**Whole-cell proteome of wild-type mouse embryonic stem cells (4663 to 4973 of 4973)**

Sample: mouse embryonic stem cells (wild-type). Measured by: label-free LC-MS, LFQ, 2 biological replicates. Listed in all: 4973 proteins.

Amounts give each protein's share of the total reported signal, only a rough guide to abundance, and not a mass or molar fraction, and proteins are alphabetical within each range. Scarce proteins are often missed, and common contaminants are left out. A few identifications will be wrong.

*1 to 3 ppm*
gene_name,description
Abcb10,"ATP-binding cassette sub-family B member 10, mitochondrial"
Abhd6,Monoacylglycerol lipase ABHD6
Abraxas1,BRCA1-A complex subunit Abraxas 1
Actr10,Actin-related protein 10
Adam9,Disintegrin and metalloproteinase domain-containing protein 9
Aldh1l1,Cytosolic 10-formyltetrahydrofolate dehydrogenase
Alg3,"Dol-P-Man:Man(5)GlcNAc(2)-PP-Dol alpha-1,3-mannosyltransferase"
Alkbh2,DNA oxidative demethylase ALKBH2
Ambra1,Activating molecule in BECN1-regulated autophagy protein 1
Ankrd49,Ankyrin repeat domain-containing protein 49
Aph1a,Gamma-secretase subunit APH-1A
Appl2,DCC-interacting protein 13-beta
Arfgef1,Brefeldin A-inhibited guanine nucleotide-exchange protein 1
Arhgap11a,Rho GTPase-activating protein 11A
Arhgef12,Rho guanine nucleotide exchange factor 12
Atg2b,Autophagy-related protein 2 homolog B
Atrip,ATR-interacting protein
B3galt6,"Beta-1,3-galactosyltransferase 6"
Bard1,BRCA1-associated RING domain protein 1
Becn1,Beclin-1
Bet1,BET1 homolog
Bicd2,Protein bicaudal D homolog 2
Bltp3a,Bridge-like lipid transfer protein family member 3A
Bod1,Biorientation of chromosomes in cell division protein 1
Cabin1,Calcineurin-binding protein cabin-1
Cavin1,Caveolae-associated protein 1
Ccdc77,Coiled-coil domain-containing protein 77
Ccdc91,Coiled-coil domain-containing protein 91
Ccnf,Cyclin-F
Cdc6,Cell division control protein 6 homolog
Cdca7l,Cell division cycle-associated 7-like protein
Cep135,Centrosomal protein of 135 kDa
Cep192,Centrosomal protein 192
Cep44,Centrosomal protein of 44 kDa
Clcn3,H(+)/Cl(-) exchange transporter 3
Cmc2,COX assembly mitochondrial protein 2 homolog
Commd2,COMM domain-containing protein 2
Coro1a,Coronin-1A
Csad,Cysteine sulfinic acid decarboxylase
Cuedc2,CUE domain-containing protein 2
Ddx59,Probable ATP-dependent RNA helicase DDX59
Deptor,DEP domain-containing mTOR-interacting protein
Dffa,DNA fragmentation factor subunit alpha
Dhdh,"Trans-1,2-dihydrobenzene-1,2-diol dehydrogenase"
Dis3l,DIS3-like exonuclease 1
Dnd1,Dead end protein homolog 1
Dock9,Dedicator of cytokinesis protein 9
Dync2i2,Cytoplasmic dynein 2 intermediate chain 2
Echdc1,Ethylmalonyl-CoA decarboxylase
Etv6,Transcription factor ETV6
Exoc5,Exocyst complex component 5
Exoc6,Exocyst complex component 6
Exog,"Nuclease EXOG, mitochondrial"
Fam110b,Protein FAM110B
Fars2,"Phenylalanine--tRNA ligase, mitochondrial"
Fcho2,F-BAR domain only protein 2
Fibp,Acidic fibroblast growth factor intracellular-binding protein
Foxk1,Forkhead box protein K1
Gen1,Flap endonuclease GEN homolog 1
Ggnbp2,Gametogenetin-binding protein 2
Golga1,Golgin subfamily A member 1
Gpbp1,Vasculin
Gpr107,Protein GPR107
Grhl2,Grainyhead-like protein 2 homolog
Gripap1,GRIP1-associated protein 1
Herc2,E3 ubiquitin-protein ligase HERC2
Hip1r,Huntingtin-interacting protein 1-related protein
Hspa4l,Heat shock 70 kDa protein 4L
Htt,Huntingtin
Ing1,Inhibitor of growth protein 1
Jak3,Tyrosine-protein kinase JAK3
Kank3,KN motif and ankyrin repeat domain-containing protein 3
Kctd5,BTB/POZ domain-containing protein KCTD5
Kdm5a,Lysine-specific demethylase 5A
Kiaa2013,Uncharacterized protein KIAA2013
Kif13a,Kinesin-like protein KIF13A
Klhl7,Kelch-like protein 7
Kmt2d,Histone-lysine N-methyltransferase 2D
Kyat1,Kynurenine--oxoglutarate transaminase 1
Lrp1,Prolow-density lipoprotein receptor-related protein 1
Lrrc34,Leucine-rich repeat-containing protein 34
Mad2l1bp,MAD2L1-binding protein
Man2c1,Alpha-mannosidase 2C1
Map7d1,MAP7 domain-containing protein 1
Mb21d2,Nucleotidyltransferase MB21D2
Mcu,"Calcium uniporter protein, mitochondrial"
Med10,Mediator of RNA polymerase II transcription subunit 10
Mlycd,"Malonyl-CoA decarboxylase, mitochondrial"
Mnt,Max-binding protein MNT
Mocs2,Molybdopterin synthase catalytic subunit
Msl1,Male-specific lethal 1 homolog
Mterf3,"Transcription termination factor 3, mitochondrial"
Mterf4,"Transcription termination factor 4, mitochondrial"
Mtrf1,"Peptide chain release factor 1, mitochondrial"
N4bp2l2,NEDD4-binding protein 2-like 2
Naa11,N-alpha-acetyltransferase 11
Nemp1,Nuclear envelope integral membrane protein 1
Nenf,Neudesin
Nucb2,Nucleobindin-2
Ocrl,Inositol polyphosphate 5-phosphatase OCRL
Otud7b,OTU domain-containing protein 7B
P4ha2,Prolyl 4-hydroxylase subunit alpha-2
Pdzd4,PDZ domain-containing protein 4
Pdzd8,PDZ domain-containing protein 8
Peak1,Inactive tyrosine-protein kinase PEAK1
Pfn2,Profilin-2
Phf12,PHD finger protein 12
Phf21a,PHD finger protein 21A
Pigg,"Phosphatidylinositol glycan anchor biosynthesis, class G"
Pik3c2a,Phosphatidylinositol 4-phosphate 3-kinase C2 domain-containing subunit alpha
Pja1,E3 ubiquitin-protein ligase Praja-1
Pkd2,Polycystin-2
Plcd3,"1-phosphatidylinositol 4,5-bisphosphate phosphodiesterase delta-3"
Plin2,Perilipin-2
Polr2m,DNA-directed RNA polymerase II subunit GRINL1A
Pter,N-acetyltaurine hydrolase
Ptk2b,Protein-tyrosine kinase 2-beta
Ptpmt1,Phosphatidylglycerophosphatase and protein-tyrosine phosphatase 1
Pxk,PX domain-containing protein kinase-like protein
Pyroxd1,Pyridine nucleotide-disulfide oxidoreductase domain-containing protein 1
Q80X32,UPF0461 protein C5orf24 homolog
Q922M7,Ashwin
Rapgef6,Rap guanine nucleotide exchange factor (GEF) 6
Rb1cc1,RB1-inducible coiled-coil protein 1
Rfx2,DNA-binding protein RFX2
Ric1,Guanine nucleotide exchange factor subunit RIC1
Rimbp3,RIMS-binding protein 3
Rras,Ras-related protein R-Ras
Rsbn1,Lysine-specific demethylase 9
Rsbn1l,Round spermatid basic protein 1-like
Rufy2,RUN and FYVE domain-containing protein 2
S100pbp,S100P-binding protein
Scamp4,Secretory carrier-associated membrane protein 4
Scrn1,Secernin-1
Selenof,Selenoprotein F
Senp6,Sentrin-specific protease 6
Setd5,Histone-lysine N-methyltransferase SETD5
Slc19a2,Thiamine transporter 1
Smarca1,SWI/SNF-related matrix-associated actin-dependent regulator of chromatin subfamily A member 1
Smarcc2,SWI/SNF complex subunit SMARCC2
Smcr8,Guanine nucleotide exchange protein SMCR8
Smim26,"Gene model 561, (NCBI)"
Smtn,Smoothelin
Smug1,Single-strand selective monofunctional uracil DNA glycosylase
Snapc4,snRNA-activating protein complex subunit 4
Snx10,Sorting nexin-10
Snx30,Sorting nexin-30
Sorbs1,Sorbin and SH3 domain-containing protein 1
Sos1,Son of sevenless homolog 1
Stard5,StAR-related lipid transfer protein 5
Stk3,Serine/threonine-protein kinase 3
Ston2,Stonin-2
Sulf2,Extracellular sulfatase Sulf-2
Svil,Supervillin
Taf1b,TATA box-binding protein-associated factor RNA polymerase I subunit B
Taf4b,Transcription initiation factor TFIID subunit 4B
Tagln3,Transgelin-3
Talpid3,Protein TALPID3
Tfpt,TCF3 fusion partner homolog
Them6,Protein THEM6
Timm21,Mitochondrial import inner membrane translocase subunit Tim21
Tor1b,Torsin-1B
Tor3a,Torsin-3A
Uckl1,Uridine-cytidine kinase-like 1
Usp3,Ubiquitin carboxyl-terminal hydrolase 3
Wasf1,Actin-binding protein WASF1
Wdr41,WD repeat-containing protein 41
Xiap,E3 ubiquitin-protein ligase XIAP
Zbtb44,Zinc finger and BTB domain-containing protein 44
Zdhhc20,Palmitoyltransferase ZDHHC20
Zdhhc5,Palmitoyltransferase ZDHHC5
Zdhhc6,Palmitoyltransferase ZDHHC6
Zfp37,Zinc finger protein 37
Zfp758,C2H2-type domain-containing protein
Zfp978,Zinc finger protein 978
Znf451,E3 SUMO-protein ligase ZNF451
Znf496,Zinc finger protein 496
Znf521,Zinc finger protein 521
Znf687,Zinc finger protein 687

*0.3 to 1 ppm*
gene_name,protein
Agl,Glycogen debranching enzyme
Aida,"Axin interactor, dorsalization-associated protein"
Akap4,A-kinase anchor protein 4
Alkbh4,Alpha-ketoglutarate-dependent dioxygenase alkB homolog 4
Ap4e1,AP-4 complex subunit epsilon-1
Apc,Adenomatous polyposis coli protein
Armcx4,"Armadillo repeat containing, X-linked 4"
Atp9b,Probable phospholipid-transporting ATPase IIB
Cbfa2t2,Protein CBFA2T2
Cep250,Centrosome-associated protein CEP250
Cfap97,Cilia- and flagella-associated protein 97
Chkb,Choline/ethanolamine kinase
Chn1,N-chimaerin
Clcn2,Chloride channel protein 2
Coq8a,"Atypical kinase COQ8A, mitochondrial"
Cybc1,Cytochrome b-245 chaperone 1
Dcaf15,DDB1- and CUL4-associated factor 15
Dgka,Diacylglycerol kinase alpha
Dnajc6,Auxilin
Donson,Protein downstream neighbor of Son
Dph1,2-(3-amino-3-carboxypropyl)histidine synthase subunit 1
Dtnb,Dystrobrevin beta
Dtx3l,E3 ubiquitin-protein ligase DTX3L
Eif2ak3,Eukaryotic translation initiation factor 2-alpha kinase 3
Etv3,ETS translocation variant 3
Fbrsl1,Fibrosin-like 1
Fbxo42,F-box only protein 42
Fer,Tyrosine-protein kinase Fer
Foxj3,Forkhead box protein J3
Glce,D-glucuronyl C5-epimerase
Gpbp1l1,Vasculin-like protein 1
Gprasp2,G-protein coupled receptor-associated sorting protein 2
Gtpbp6,Putative GTP-binding protein 6
Gzf1,GDNF-inducible zinc finger protein 1
Haspin,Serine/threonine-protein kinase haspin
Hdac8,Histone deacetylase 8
Hmg20a,High mobility group protein 20A
Hsf1,Heat shock factor protein 1
Htatip2,Protein HTATIP2
Ifrd1,Interferon-related developmental regulator 1
Inf2,Inverted formin-2
Kank4,KN motif and ankyrin repeat domain-containing protein 4
Kat14,Cysteine-rich protein 2-binding protein
Kbtbd4,Kelch repeat and BTB domain-containing protein 4
Kdm4b,Lysine-specific demethylase 4B
Kdm6b,Lysine-specific demethylase 6B
Kif3b,Kinesin-like protein KIF3B
Klc3,Kinesin light chain 3
Klhl42,Kelch-like protein 42
Lamc2,Laminin subunit gamma-2
Lpin1,Phosphatidate phosphatase LPIN1
Lrr1,Leucine-rich repeat protein 1
Lztr1,Leucine-zipper-like transcriptional regulator 1
Map9,Microtubule-associated protein 9
Mapda,N6-Methyl-AMP deaminase
Mast3,Microtubule-associated serine/threonine-protein kinase 3
Mbtps1,Membrane-bound transcription factor site-1 protease
Med31,Mediator of RNA polymerase II transcription subunit 31
Mex3d,RNA-binding protein MEX3D
Mgat1,"Alpha-1,3-mannosyl-glycoprotein 2-beta-N-acetylglucosaminyltransferase"
Mgat4e,"Alpha-1,3-mannosyl-glycoprotein 4-beta-N-acetylglucosaminyltransferase-like protein MGAT4E"
Mical3,[F-actin]-monooxygenase MICAL3
Mink1,Misshapen-like kinase 1
Misp3,MISP family member 3
Mllt6,"Myeloid/lymphoid or mixed-lineage leukemia; translocated to, 6"
Mtch1,Mitochondrial carrier homolog 1
Mtcl3,Microtubule cross-linking factor 3
Myl3,Myosin light chain 3
Nktr,NK-tumor recognition protein
Ofd1,Centriole and centriolar satellite protein OFD1
Oma1,"Metalloendopeptidase OMA1, mitochondrial"
Os9,Protein OS-9
Pced1b,PC-esterase domain-containing protein 1B
Phlda3,Pleckstrin homology-like domain family A member 3
Phyhipl,Phytanoyl-CoA hydroxylase-interacting protein-like
Pi4kb,Phosphatidylinositol 4-kinase beta
Poc1a,POC1 centriolar protein homolog A
Polr3h,DNA-directed RNA polymerase III subunit RPC8
Ppox,Protoporphyrinogen oxidase
Ppp1r9a,"Protein phosphatase 1, regulatory subunit 9A"
Pprc1,Peroxisome proliferator-activated receptor gamma coactivator-related protein 1
Pts,6-pyruvoyl tetrahydrobiopterin synthase
Rapgef2,Rap guanine nucleotide exchange factor 2
Repin1,DNA-binding protein REPIN1
Rnf10,E3 ubiquitin-protein ligase RNF10
Rnf113a1,Ring finger protein 113A1
Rps6ka5,Ribosomal protein S6 kinase alpha-5
Rps6kb1,Ribosomal protein S6 kinase beta-1
Rreb1,Ras-responsive element-binding protein 1
Scamp1,Secretory carrier-associated membrane protein 1
Sfmbt2,Scm-like with four MBT domains protein 2
Simc1,SUMO-interacting motif-containing protein 1
Sipa1l2,Signal-induced proliferation-associated 1-like protein 2
Slc35f6,Solute carrier family 35 member F6
Slc38a10,Solute carrier family 38 member 10
Slc7a7,Y+L amino acid transporter 1
Stard3nl,STARD3 N-terminal-like protein
Stk11ip,Serine/threonine-protein kinase 11-interacting protein
Sumf1,Formylglycine-generating enzyme
Tbc1d2,TBC1 domain family member 2A
Tbc1d30,TBC1 domain family member 30
Tiam1,Rho guanine nucleotide exchange factor TIAM1
Tmem222,Transmembrane protein 222
Trh,Pro-thyrotropin-releasing hormone
Trim26,Tripartite motif-containing protein 26
Ttc3,E3 ubiquitin-protein ligase TTC3
Tut7,Terminal uridylyltransferase 7
Txndc15,Thioredoxin domain-containing protein 15
Uhrf2,E3 ubiquitin-protein ligase UHRF2
Usp46,Ubiquitin carboxyl-terminal hydrolase 46
Vps33a,Vacuolar protein sorting-associated protein 33A
Wdr45,WD repeat domain phosphoinositide-interacting protein 4
Wrn,Bifunctional 3'-5' exonuclease/ATP-dependent helicase WRN
Yif1a,Protein YIF1A
Zc3h7a,Zinc finger CCCH type containing 7 A
Zfp266,Zinc finger protein 266
Zfp617,Zfp617 protein
Zfp976,Zinc finger protein 976
Znf318,Zinc finger protein 318
Zyg11b,Protein zyg-11 homolog B

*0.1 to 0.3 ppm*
gene,protein
Atp5if1,"ATPase inhibitor, mitochondrial"
Calcoco2,Calcium-binding and coiled-coil domain-containing protein 2
Ccdc186,Coiled-coil domain-containing protein 186
Cgnl1,Cingulin-like protein 1
Dnajc25,DnaJ homolog subfamily C member 25
Khnyn,Protein KHNYN
Ksr1,Kinase suppressor of Ras 1
Lgalsl,Galectin-related protein
Mtf1,Metal regulatory transcription factor 1
Tmem51,Transmembrane protein 51
Znf280c,Zinc finger protein 280C

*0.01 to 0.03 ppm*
symbol,name
Ralgapb,Ral GTPase-activating protein subunit beta